## Interaction partners of FLAG-tagged PP1-alpha in human HEK293T cells treated with control siRNA

PPP1CA encodes the catalytic subunit alpha of protein phosphatase 1 (PP1), whose activity and targeting are set by many regulatory subunits. URI1, a PAQosome subunit, is known to bind and inhibit PP1. In this experiment FLAG-tagged PPP1CA was expressed in HEK293T cells that had also received a non-targeting siRNA, purified with anti-FLAG beads, and compared with empty-vector purifications.

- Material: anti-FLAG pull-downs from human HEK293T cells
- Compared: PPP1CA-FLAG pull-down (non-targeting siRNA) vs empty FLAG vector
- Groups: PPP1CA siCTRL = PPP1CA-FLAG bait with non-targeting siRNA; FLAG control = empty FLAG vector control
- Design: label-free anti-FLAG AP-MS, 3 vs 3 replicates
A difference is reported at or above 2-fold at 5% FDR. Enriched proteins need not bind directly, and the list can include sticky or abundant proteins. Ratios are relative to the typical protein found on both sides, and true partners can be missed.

Of 423 proteins tested, 55 were enriched.

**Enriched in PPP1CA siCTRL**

| Gene name | Protein | Fold change |
| --- | --- | --- |
| PPP1CA/PPP1CB | Serine/threonine-protein phosphatase PP1-alpha catalytic subunit | 37000x |
| RUVBL1 | RuvB-like 1 | 14x |
| TIMM8A | Mitochondrial import inner membrane translocase subunit Tim8 A | 9.2x |
| DNAJA1 | DnaJ homolog subfamily A member 1 | 7.3x |
| PQBP1 | Polyglutamine-binding protein 1 | 5.9x |
| TIMM13 | Mitochondrial import inner membrane translocase subunit Tim13 | 5.6x |
| SLC25A5 | ADP/ATP translocase 2 | 4.6x |
| TUBB | Tubulin beta chain | 4.3x |
| TUBA1B/TUBA4A | Tubulin alpha-1B chain | 4.3x |
| TUBB4B | Tubulin beta-4B chain | 4.3x |
| HSPA8 | Heat shock cognate 71 kDa protein | 4.1x |
| DNAJA2 | DnaJ homolog subfamily A member 2 | 3.9x |
| HSPA1B/HSPA1A | Heat shock 70 kDa protein 1B | 3.8x |
| IRS4 | Insulin receptor substrate 4 | 3.4x |
| SLC25A6 | ADP/ATP translocase 3 | 3.4x |
| UBA52 | Ubiquitin-ribosomal protein eL40 fusion protein | 3.3x |
| SLC25A11 | Mitochondrial 2-oxoglutarate/malate carrier protein | 3.2x |
| RPLP1 | Large ribosomal subunit protein P1 | 2.8x |
| RUVBL2 | RuvB-like 2 | 2.6x |
| CCT5 | T-complex protein 1 subunit epsilon | 2.4x |
| CCT8 | T-complex protein 1 subunit theta | 2.3x |
| FASN | Fatty acid synthase | 2.2x |
| RPS18 | Small ribosomal subunit protein uS13 | 2.1x |
| HNRNPM | Heterogeneous nuclear ribonucleoprotein M | 2x |

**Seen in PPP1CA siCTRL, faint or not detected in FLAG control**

| Gene | Description | Replicates detected |
| --- | --- | --- |
| PPP1R8 | Nuclear inhibitor of protein phosphatase 1 | 3/3 |
| PPP1R11 | E3 ubiquitin-protein ligase PPP1R11 | 3/3 |
| ADISSP | Adipose-secreted signaling protein | 3/3 |
| DNAAF10 | Dynein axonemal assembly factor 10 | 3/3 |
| PPP1R13L | RelA-associated inhibitor | 3/3 |
| PPP1R3D | Protein phosphatase 1 regulatory subunit 3D | 3/3 |
| PPP1R10 | Serine/threonine-protein phosphatase 1 regulatory subunit 10 | 3/3 |
| SCRIB | Protein scribble homolog | 3/3 |
| TP53BP2 | Apoptosis-stimulating of p53 protein 2 | 3/3 |
| PPP1R37 | Protein phosphatase 1 regulatory subunit 37 | 3/3 |
| PPP1R9B | Neurabin-2 | 3/3 |
| ERBIN | Erbin | 3/3 |
| ASDURF | ASNSD1 upstream open reading frame protein | 3/3 |
| RIF1 | Telomere-associated protein RIF1 | 3/3 |
| WDR82 | WD repeat-containing protein 82 | 3/3 |
| TUBB8 | Tubulin beta-8 chain | 3/3 |
| URI1 | Unconventional prefoldin RPB5 interactor 1 | 3/3 |
| CNST | Consortin | 3/3 |
| WBP11 | WW domain-binding protein 11 | 3/3 |
| HUWE1 | E3 ubiquitin-protein ligase HUWE1 | 3/3 |
| PDRG1 | p53 and DNA damage-regulated protein 1 | 3/3 |
| PFDN6 | Prefoldin subunit 6 | 3/3 |
| LRRC1 | Leucine-rich repeat-containing protein 1 | 3/3 |
| UXT | Protein UXT | 3/3 |
| SHOC2 | Leucine-rich repeat protein SHOC-2 | 3/3 |
| TIMM8B | Mitochondrial import inner membrane translocase subunit Tim8 B | 3/3 |
| PFDN2 | Prefoldin subunit 2 | 3/3 |
| POLR2E | DNA-directed RNA polymerases I, II, and III subunit RPABC1 | 3/3 |
| CCDC85C | Coiled-coil domain-containing protein 85C | 3/3 |
| C2orf74 | Uncharacterized protein C2orf74 | 3/3 |
| PPP1R18 | Phostensin | 3/3 |

Many known PP1 regulatory proteins were found only with the bait, including PPP1R8 (NIPP1), PPP1R10 (PNUTS), PPP1R11, PPP1R13L, PPP1R37, PPP1R3D and neurabin-2 (PPP1R9B). PAQosome-related proteins (RUVBL1, RUVBL2, PDRG1, DNAAF10, ASDURF) also co-purify. PPP1CA and PPP1CB share peptides, so the bait row cannot fully distinguish the two isoforms.